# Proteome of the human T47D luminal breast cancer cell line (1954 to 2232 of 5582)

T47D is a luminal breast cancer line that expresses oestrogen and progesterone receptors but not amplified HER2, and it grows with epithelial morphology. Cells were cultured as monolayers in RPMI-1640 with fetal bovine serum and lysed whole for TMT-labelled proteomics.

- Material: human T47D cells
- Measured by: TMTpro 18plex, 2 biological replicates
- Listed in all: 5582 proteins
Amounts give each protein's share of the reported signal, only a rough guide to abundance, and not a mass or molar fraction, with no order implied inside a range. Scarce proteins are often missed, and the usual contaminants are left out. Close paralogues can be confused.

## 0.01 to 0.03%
Angio-associated migratory cell protein (AAMP) [Q13685]; Protein AATF (AATF) [Q9NY61]; ATP-binding cassette sub-family B member 6 (ABCB6) [Q9NP58]; 3-ketoacyl-CoA thiolase, mitochondrial (ACAA2) [P42765]; Golgi resident protein GCP60 (ACBD3) [Q9H3P7]; A-kinase anchor protein 13 (AKAP13) [Q12802]; Anaphase-promoting complex subunit 1 (ANAPC1) [Q9H1A4]; Anaphase-promoting complex subunit 7 (ANAPC7) [Q9UJX3]; Serine/threonine-protein phosphatase 6 regulatory ankyrin repeat subunit A (ANKRD28) [O15084]; Annexin A3 (ANXA3) [P12429]; AP-1 complex subunit sigma-1A (AP1S1) [P61966]; MICOS complex subunit MIC27 (APOOL) [Q6UXV4]; Arf-GAP with Rho-GAP domain, ANK repeat and PH domain-containing protein 1 (ARAP1) [Q96P48]; Arfaptin-1 (ARFIP1) [P53367]; Arfaptin-2 (ARFIP2) [P53365]; Rho GTPase-activating protein 1 (ARHGAP1) [Q07960]; Rho GTPase-activating protein 5 (ARHGAP5) [Q13017]; Rho GDP-dissociation inhibitor 1 (ARHGDIA) [P52565]; Actin-related protein 2/3 complex subunit 4 (ARPC4) [P59998]; Set1/Ash2 histone methyltransferase complex subunit ASH2 (ASH2L) [Q9UBL3]; Isoaspartyl peptidase/L-asparaginase (ASRGL1) [Q7L266]; Sodium/potassium-transporting ATPase subunit beta-3 (ATP1B3) [P54709]; Sarcoplasmic/endoplasmic reticulum calcium ATPase 3 (ATP2A3) [Q93084]; Serine/threonine-protein kinase ATR (ATR) [Q13535]; Late secretory pathway protein AVL9 homolog (AVL9) [Q8NBF6]; Basal cell adhesion molecule (BCAM) [P50895]; BH3-interacting domain death agonist (BID) [P55957]; Nucleosome-remodeling factor subunit BPTF (BPTF) [Q12830].
Transcription factor BTF3 homolog 4 (BTF3L4) [Q96K17]; Protein BUD31 homolog (BUD31) [P41223]; Phospholipid transfer protein C2CD2L (C2CD2L) [O14523]; Macrophage-capping protein (CAPG) [P40121]; Histone-arginine methyltransferase CARM1 (CARM1) [Q86X55]; Carbonyl reductase [NADPH] 3 (CBR3) [O75828]; Chromobox protein homolog 3 (CBX3) [Q13185]; Coiled-coil and C2 domain-containing protein 1A (CC2D1A) [Q6P1N0]; Vacuolar fusion protein CCZ1 homolog B (CCZ1B) [P86790]; CD2 antigen cytoplasmic tail-binding protein 2 (CD2BP2) [O95400]; Platelet glycoprotein 4 (CD36) [P16671]; Translation initiation factor eIF2 assembly protein (CDC123) [O75794]; Cell division cycle protein 27 homolog (CDC27) [P30260]; Parafibromin (CDC73) [Q6P1J9]; CUB domain-containing protein 1 (CDCP1) [Q9H5V8]; CDKN2A-interacting protein (CDKN2AIP) [Q9NXV6]; Protein CDV3 homolog (CDV3) [Q9UKY7]; Major centromere autoantigen B (CENPB) [P07199]; Choline/ethanolaminephosphotransferase 1 (CEPT1) [Q9Y6K0]; Chromodomain-helicase-DNA-binding protein 3 (CHD3) [Q12873]; Calcineurin B homologous protein 1 (CHP1) [Q99653]; Probable cytosolic iron-sulfur protein assembly protein CIAO1 (CIAO1) [O76071]; Clathrin interactor 1 (CLINT1) [Q14677]; Calmin (CLMN) [Q96JQ2]; Carboxymethylenebutenolidase homolog (CMBL) [Q96DG6]; Cap-specific mRNA (nucleoside-2'-O-)-methyltransferase 2 (CMTR2) [Q8IYT2]; Calponin-3 (CNN3) [Q15417]; Procollagen galactosyltransferase 1 (COLGALT1) [Q8NBJ5].
COMM domain-containing protein 3 (COMMD3) [Q9UBI1]; COMM domain-containing protein 7 (COMMD7) [Q86VX2]; COP9 signalosome complex subunit 8 (COPS8) [Q99627]; Adapter molecule crk (CRK) [P46108]; Casein kinase II subunit alpha' (CSNK2A2) [P19784]; CTD small phosphatase-like protein 2 (CTDSPL2) [Q05D32]; Pre-mRNA-splicing factor CWC22 homolog (CWC22) [Q9HCG8]; Dystroglycan 1 (DAG1) [Q14118]; Dynactin subunit 3 (DCTN3) [O75935]; N(G),N(G)-dimethylarginine dimethylaminohydrolase 1 (DDAH1) [O94760]; Probable ATP-dependent RNA helicase DDX28 (DDX28) [Q9NUL7]; Spliceosome RNA helicase DDX39B (DDX39B) [Q13838]; Probable ATP-dependent RNA helicase DDX47 (DDX47) [Q9H0S4]; ATP-dependent RNA helicase DDX51 (DDX51) [Q8N8A6]; Peroxisomal 2,4-dienoyl-CoA reductase [(3E)-enoyl-CoA-producing] (DECR2) [Q9NUI1]; Delta(24)-sterol reductase (DHCR24) [Q15392]; 7-dehydrocholesterol reductase (DHCR7) [Q9UBM7]; Dehydrogenase/reductase SDR family member 4 (DHRS4) [Q9BTZ2]; Probable ATP-dependent RNA helicase DHX37 (DHX37) [Q8IY37]; DnaJ homolog subfamily C member 2 (DNAJC2) [Q99543]; DnaJ homolog subfamily C member 3 (DNAJC3) [Q13217]; Dipeptidyl peptidase 9 (DPP9) [Q86TI2]; Protein C-mannosyl-transferase DPY19L1 (DPY19L1) [Q2PZI1]; Cytoplasmic dynein 1 intermediate chain 2 (DYNC1I2) [Q13409]; Selenocysteine-specific elongation factor (EEFSEC) [P57772]; Elongin-B (ELOB) [Q15370]; Elongin-C (ELOC) [Q15369]; Elongator complex protein 2 (ELP2) [Q6IA86].
Band 4.1-like protein 2 (EPB41L2) [O43491]; Erbin (ERBIN) [Q96RT1]; Endoplasmic reticulum-Golgi intermediate compartment protein 1 (ERGIC1) [Q969X5]; Endoplasmic reticulum lectin 1 (ERLEC1) [Q96DZ1]; Exosome complex component RRP46 (EXOSC5) [Q9NQT4]; Protein FAM91A1 (FAM91A1) [Q658Y4]; Protein FAM98B (FAM98B) [Q52LJ0]; Phenylalanine--tRNA ligase, mitochondrial (FARS2) [O95363]; Peptidyl-prolyl cis-trans isomerase FKBP3 (FKBP3) [Q00688]; UDP-glucose 4-epimerase (GALE) [Q14376]; Galactokinase (GALK1) [P51570]; Glutamate--cysteine ligase catalytic subunit (GCLC) [P48506]; Glucose-induced degradation protein 8 homolog (GID8) [Q9NWU2]; mRNA export factor GLE1 (GLE1) [Q53GS7]; Glutaredoxin-3 (GLRX3) [O76003]; Golgin subfamily A member 5 (GOLGA5) [Q8TBA6]; GrpE protein homolog 1, mitochondrial (GRPEL1) [Q9HAV7]; General transcription factor IIH subunit 4 (GTF2H4) [Q92759]; Histone H2AX (H2AX) [P16104]; Haloacid dehalogenase-like hydrolase domain-containing 5 (HDHD5) [Q9BXW7]; HEAT repeat-containing protein 3 (HEATR3) [Q7Z4Q2]; Heme-binding protein 2 (HEBP2) [Q9Y5Z4]; Abasic site processing protein HMCES (HMCES) [Q96FZ2]; Heme oxygenase 2 (HMOX2) [P30519]; Hsp70-binding protein 1 (HSPBP1) [Q9NZL4]; Interferon-induced 35 kDa protein (IFI35) [P80217]; Inosine-5'-monophosphate dehydrogenase 1 (IMPDH1) [P20839]; Integrator complex subunit 4 (INTS4) [Q96HW7].
Integrator complex subunit 6 (INTS6) [Q9UL03]; Isochorismatase domain-containing protein 1 (ISOC1) [Q96CN7]; Integrin alpha-6 (ITGA6) [P23229]; Importin subunit alpha-3 (KPNA4) [O00629]; Galectin-3-binding protein (LGALS3BP) [Q08380]; Lysosomal acid lipase/cholesteryl ester hydrolase (LIPA) [P38571]; LIM and cysteine-rich domains protein 1 (LMCD1) [Q9NZU5]; Lon protease homolog 2, peroxisomal (LONP2) [Q86WA8]; Cell growth-regulating nucleolar protein (LYAR) [Q9NX58]; Mannosyl-oligosaccharide 1,2-alpha-mannosidase IB (MAN1A2) [O60476]; Malonyl-CoA-acyl carrier protein transacylase, mitochondrial (MCAT) [Q8IVS2]; NADP-dependent malic enzyme (ME1) [P48163]; Mediator of RNA polymerase II transcription subunit 17 (MED17) [Q9NVC6]; N(6)-adenosine-methyltransferase catalytic subunit METTL3 (METTL3) [Q86U44]; MAX gene-associated protein (MGA) [Q8IWI9]; Mitochondrial genome maintenance exonuclease 1 (MGME1) [Q9BQP7]; Large ribosomal subunit protein bL12m (MRPL12) [P52815]; Large ribosomal subunit protein uL3m (MRPL3) [P09001]; Large ribosomal subunit protein mL37 (MRPL37) [Q9BZE1]; Large ribosomal subunit protein mL44 (MRPL44) [Q9H9J2]; Large ribosomal subunit protein mL49 (MRPL49) [Q13405]; Small ribosomal subunit protein mS34 (MRPS34) [P82930]; Small ribosomal subunit protein uS5m (MRPS5) [P82675]; RNA-binding protein Musashi homolog 2 (MSI2) [Q96DH6]; Mitochondrial carrier homolog 1 (MTCH1) [Q9NZJ7]; Translation initiation factor IF-2, mitochondrial (MTIF2) [P46199]; Unconventional myosin-Ie (MYO1E) [Q12965]; NAD kinase 2, mitochondrial (NADK2) [Q4G0N4].
NEDD8-activating enzyme E1 regulatory subunit (NAE1) [Q13564]; Nucleosome assembly protein 1-like 4 (NAP1L4) [Q99733]; Condensin-2 complex subunit G2 (NCAPG2) [Q86XI2]; Neurochondrin (NCDN) [Q9UBB6]; BOS complex subunit NCLN (NCLN) [Q969V3]; Nuclear receptor coactivator 5 (NCOA5) [Q9HCD5]; Cytochrome c oxidase subunit NDUFA4 (NDUFA4) [O00483]; NADH dehydrogenase [ubiquinone] 1 beta subcomplex subunit 11, mitochondrial (NDUFB11) [Q9NX14]; Negative elongation factor B (NELFB) [Q8WX92]; Sialidase-1 (NEU1) [Q99519]; NFATC2-interacting protein (NFATC2IP) [Q8NCF5]; Nuclear factor NF-kappa-B p105 subunit (NFKB1) [P19838]; NHS-like protein 3 (NHSL3) [Q9P206]; NF-kappa-B-repressing factor (NKRF) [O15226]; NLR family member X1 (NLRX1) [Q86UT6]; Nitric oxide-associated protein 1 (NOA1) [Q8NC60]; Nucleolar protein 3 (NOL3) [O60936]; Nucleolar protein 9 (NOP9) [Q86U38]; NSFL1 cofactor p47 (NSFL1C) [Q9UNZ2]; Cytosolic 5'-nucleotidase 3A (NT5C3A) [Q9H0P0]; N-terminal Xaa-Pro-Lys N-methyltransferase 1 (NTMT1) [Q9BV86]; Cancer-related nucleoside-triphosphatase (NTPCR) [Q9BSD7]; Prolyl 4-hydroxylase subunit alpha-1 (P4HA1) [P13674]; Platelet-activating factor acetylhydrolase IB subunit alpha2 (PAFAH1B2) [P68402]; 4'-phosphopantetheine phosphatase (PANK4) [Q9NVE7]; Bifunctional 3'-phosphoadenosine 5'-phosphosulfate synthase 2 (PAPSS2) [O95340]; Protein mono-ADP-ribosyltransferase PARP14 (PARP14) [Q460N5]; Alpha-parvin (PARVA) [Q9NVD7].
Prenylcysteine oxidase 1-like (PCYOX1L) [Q8NBM8]; Protein disulfide-isomerase A5 (PDIA5) [Q14554]; Astrocytic phosphoprotein PEA-15 (PEA15) [Q15121]; PHD finger protein 6 (PHF6) [Q8IWS0]; Histone lysine demethylase PHF8 (PHF8) [Q9UPP1]; Phosphorylase b kinase regulatory subunit beta (PHKB) [Q93100]; GPI-anchor transamidase component PIGS (PIGS) [Q96S52]; Phosphatidylinositol transfer protein alpha isoform (PITPNA) [Q00169]; Lysosomal phospholipase A and acyltransferase (PLA2G15) [Q8NCC3]; Multifunctional procollagen lysine hydroxylase and glycosyltransferase LH3 (PLOD3) [O60568]; DNA-directed RNA polymerase III subunit RPC1 (POLR3A) [O14802]; DNA-directed RNA polymerase, mitochondrial (POLRMT) [O00411]; Nuclear envelope pore membrane protein POM 121C (POM121C) [A8CG34]; Liprin-alpha-1 (PPFIA1) [Q13136]; RelA-associated inhibitor (PPP1R13L) [Q8WUF5]; Prolyl endopeptidase-like (PREPL) [Q4J6C6]; Protein kinase C iota type (PRKCI) [P41743]; Phosphoribosyl pyrophosphate synthase-associated protein 2 (PRPSAP2) [O60256]; Peroxiredoxin-like 2A (PRXL2A) [Q9BRX8]; Proteasome subunit beta type-6 (PSMB6) [P28072]; 26S proteasome non-ATPase regulatory subunit 7 (PSMD7) [P51665]; Pentatricopeptide repeat-containing protein 2, mitochondrial (PTCD2) [Q8WV60]; Pumilio homolog 1 (PUM1) [Q14671]; KH domain-containing RNA-binding protein QKI (QKI) [Q96PU8]; Transcriptional regulator QRICH1 (QRICH1) [Q2TAL8]; Glutamyl-tRNA(Gln) amidotransferase subunit A, mitochondrial (QRSL1) [Q9H0R6]; Ras-related protein Rab-25 (RAB25) [P57735]; UV excision repair protein RAD23 homolog A (RAD23A) [P54725].
Ras-related protein Rap-1b (RAP1B) [P61224]; Rap guanine nucleotide exchange factor 6 (RAPGEF6) [Q8TEU7]; Histone-binding protein RBBP7 (RBBP7) [Q16576]; RNA-binding protein 15 (RBM15) [Q96T37]; Regulator of chromosome condensation (RCC1) [P18754]; RNA 3'-terminal phosphate cyclase-like protein (RCL1) [Q9Y2P8]; All-trans-retinol 13,14-reductase (RETSAT) [Q6NUM9]; Oligoribonuclease, mitochondrial (REXO2) [Q9Y3B8]; RAD50-interacting protein 1 (RINT1) [Q6NUQ1]; E3 ubiquitin-protein ligase BRE1A (RNF20) [Q5VTR2]; Large ribosomal subunit protein uL29 (RPL35) [P42766]; Regulation of nuclear pre-mRNA domain-containing protein 1B (RPRD1B) [Q9NQG5]; Small ribosomal subunit protein uS11 (RPS14) [P62263]; Ribosomal protein S6 kinase alpha-1 (RPS6KA1) [Q15418]; Ras-related GTP-binding protein C (RRAGC) [Q9HB90]; Ribosome biogenesis regulatory protein homolog (RRS1) [Q15050]; Replication termination factor 2 (RTF2) [Q9BY42]; Protein S100-A13 (S100A13) [Q99584]; Serine--tRNA ligase, mitochondrial (SARS2) [Q9NP81]; Lysosome membrane protein 2 (SCARB2) [Q14108]; Sec1 family domain-containing protein 2 (SCFD2) [Q8WU76]; Protein SCO2 homolog, mitochondrial (SCO2) [O43819]; Protein SEC13 homolog (SEC13) [P55735]; Vesicle-trafficking protein SEC22b (SEC22B) [O75396]; Septin-8 (SEPTIN8) [Q92599]; Splicing factor 3A subunit 2 (SF3A2) [Q15428]; 14-3-3 protein sigma (SFN) [P31947]; Solute carrier family 12 member 7 (SLC12A7) [Q9Y666].
Adenosine 3'-phospho 5'-phosphosulfate transporter 1 (SLC35B2) [Q8TB61]; SWI/SNF complex subunit SMARCC1 (SMARCC1) [Q92922]; Structural maintenance of chromosomes protein 5 (SMC5) [Q8IY18]; Sphingomyelin phosphodiesterase 4 (SMPD4) [Q9NXE4]; U1 small nuclear ribonucleoprotein 70 kDa (SNRNP70) [P08621]; Small nuclear ribonucleoprotein Sm D2 (SNRPD2) [P62316]; Sorting nexin-27 (SNX27) [Q96L92]; Spermatogenesis-associated protein 20 (SPATA20) [Q8TB22]; SPRY domain-containing protein 4 (SPRYD4) [Q8WW59]; Serine/arginine repetitive matrix protein 1 (SRRM1) [Q8IYB3]; Serine/arginine-rich splicing factor 3 (SRSF3) [P84103]; Cohesin subunit SA-1 (STAG1) [Q8WVM7]; Double-stranded RNA-binding protein Staufen homolog 2 (STAU2) [Q9NUL3]; Stathmin (STMN1) [P16949]; Stomatin (STOM) [P27105]; Stomatin-like protein 2, mitochondrial (STOML2) [Q9UJZ1]; Striatin-interacting protein 1 (STRIP1) [Q5VSL9]; Syntaxin-5 (STX5) [Q13190]; SUN domain-containing protein 1 (SUN1) [O94901]; Antigen peptide transporter 1 (TAP1) [Q03518]; Deoxyribonuclease TATDN1 (TATDN1) [Q6P1N9]; TBC1 domain family member 13 (TBC1D13) [Q9NVG8]; TBC1 domain family member 23 (TBC1D23) [Q9NUY8]; Threonine synthase-like 1 (THNSL1) [Q8IYQ7]; Transmembrane 9 superfamily member 4 (TM9SF4) [Q92544]; Transmembrane protein 33 (TMEM33) [P57088]; Tensin-3 (TNS3) [Q68CZ2]; Trafficking protein particle complex subunit 6A (TRAPPC6A) [O75865].
E3 ubiquitin-protein ligase TRIM47 (TRIM47) [Q96LD4]; Gamma-taxilin (TXLNG) [Q9NUQ3]; S-adenosyl-L-methionine-dependent tRNA 4-demethylwyosine synthase TYW1 (TYW1) [Q9NV66]; Uveal autoantigen with coiled-coil domains and ankyrin repeats (UACA) [Q9BZF9]; UDP-N-acetylhexosamine pyrophosphorylase (UAP1) [Q16222]; Ubiquitin conjugation factor E4 B (UBE4B) [O95155]; Ubiquitin-like domain-containing CTD phosphatase 1 (UBLCP1) [Q8WVY7]; Putative E3 ubiquitin-protein ligase UBR7 (UBR7) [Q8N806]; Ufm1-specific protease 2 (UFSP2) [Q9NUQ7]; Protein unc-13 homolog D (UNC13D) [Q70J99]; U3 small nucleolar RNA-associated protein 4 homolog (UTP4) [Q969X6]; Guanine nucleotide exchange factor VAV2 (VAV2) [P52735]; Vacuolar protein sorting-associated protein 52 homolog (VPS52) [Q8N1B4]; Serine/threonine-protein kinase VRK1 (VRK1) [Q99986]; Vesicle transport through interaction with t-SNAREs homolog 1B (VTI1B) [Q9UEU0]; WASH complex subunit 2A (WASHC2A) [Q641Q2]; WASH complex subunit 4 (WASHC4) [Q2M389]; WD repeat-containing protein 11 (WDR11) [Q9BZH6]; WD repeat-containing protein 43 (WDR43) [Q15061]; WD repeat-containing protein 55 (WDR55) [Q9H6Y2]; Xaa-Pro aminopeptidase 3 (XPNPEP3) [Q9NQH7]; Transcriptional coactivator YAP1 (YAP1) [P46937]; 14-3-3 protein gamma (YWHAG) [P61981]; Zinc finger CCCH domain-containing protein 14 (ZC3H14) [Q6PJT7]; Zinc finger MYM-type protein 3 (ZMYM3) [Q14202]; Zinc finger MYM-type protein 4 (ZMYM4) [Q5VZL5]; Zinc finger ZZ-type and EF-hand domain-containing protein 1 (ZZEF1) [O43149].